# Drosophila melanogaster Putative ATP-dependent RNA helicase BoYb (BoYb)

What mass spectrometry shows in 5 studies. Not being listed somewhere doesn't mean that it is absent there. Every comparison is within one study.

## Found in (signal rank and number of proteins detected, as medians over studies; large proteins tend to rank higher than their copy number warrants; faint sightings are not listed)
preblastoderm embryo extract: no. 1500 of 2500 (1 study)
S2R+ cells: no. 2400 of 4200 (1 study)

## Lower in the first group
fat body of third instar Drosophila melanogaster larvae; POLγ exonuclease-deficient mtDNA mutator vs tamas wild-type control: 2-fold (n=4)

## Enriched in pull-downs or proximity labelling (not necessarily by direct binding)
anti-GFP pull-downs from 0-2 h Drosophila melanogaster embryos expressing cytoplasmic GFP; GFP-Aub pull-down in oskar mutant embryos vs GFP alone: 9.5-fold (n=4)
oligo-dT polyA+ RNA pull-downs from Drosophila S2 cells; UV crosslinked vs non-crosslinked: 4.1-fold (n=3)